SCO2913 (CysO-cysteine peptidase) in Streptomyces coelicolor

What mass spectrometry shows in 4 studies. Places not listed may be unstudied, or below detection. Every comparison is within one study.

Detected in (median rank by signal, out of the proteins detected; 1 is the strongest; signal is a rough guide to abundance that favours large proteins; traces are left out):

* cultured cells [rank 1100 of 1800 (3 studies, 400 to 1200)]

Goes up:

* Streptomyces coelicolor colonies grown on SFM agar | strain 2H1A vs wild type | 2.6x (n=3)
* Streptomyces coelicolor colonies grown on SFM agar | strain 2H1I vs wild type | 7.5x (n=3)
* Streptomyces coelicolor colonies grown on SFM agar | strain 8H1B vs wild type | 3.8x (n=3)
* Streptomyces coelicolor colonies grown on SFM agar | strain 9H1A vs wild type | 10x (n=3)
* Streptomyces coelicolor colonies grown on SFM agar | strain 9H1B vs wild type | 3.6x (n=3)